## Canis lupus Glycosyl-phosphatidylinositol-specific phospholipase D (GPLD1)

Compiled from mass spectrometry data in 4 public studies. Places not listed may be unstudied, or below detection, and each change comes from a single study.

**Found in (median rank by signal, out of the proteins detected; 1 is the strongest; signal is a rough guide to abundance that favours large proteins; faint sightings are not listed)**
  blood plasma	no. 62 of 220 (1 study)
  cerebrospinal fluid	no. 270 of 1000 (1 study)
  mammary tumor	no. 870 of 2000 (1 study)

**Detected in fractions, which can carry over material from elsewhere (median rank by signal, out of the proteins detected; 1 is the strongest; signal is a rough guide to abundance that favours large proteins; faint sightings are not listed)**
  blood serum, depleted of abundant proteins	no. 60 of 370 (1 study)
  cerebrospinal fluid, SEC fraction 5	no. 130 of 1200 (1 study)
  cerebrospinal fluid, SEC fraction 4	no. 150 of 1100 (1 study)
  cerebrospinal fluid, depleted of abundant proteins	no. 320 of 1100 (1 study)

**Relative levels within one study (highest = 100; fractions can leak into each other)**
  fractions of cerebrospinal fluid: SEC fraction 5 100, SEC fraction 4 92, whole 31, extracellular vesicles 17, down to depleted of abundant proteins 15

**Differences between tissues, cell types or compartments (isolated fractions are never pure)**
  SEC fraction 3 vs SEC fraction 4, in pooled cerebrospinal fluid from dogs: 7.7× lower (n=3)
  SEC fraction 3 vs SEC fraction 5, in pooled cerebrospinal fluid from dogs: 7.2× lower (n=3)